HexCer 18:0;O2/16:0;O

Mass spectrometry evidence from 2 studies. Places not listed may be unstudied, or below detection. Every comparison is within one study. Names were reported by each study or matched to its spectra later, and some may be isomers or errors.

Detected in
- Angus cells (Canis lupus familiaris) [1 study]
- Den-HSA cells (Canis lupus familiaris) [1 study]
- Kinsey cells (Canis lupus familiaris) [1 study]
- SB cells (Canis lupus familiaris) [1 study]
- Tyler1 cells (Canis lupus familiaris) [1 study]
- feces (Mus musculus) [1 study]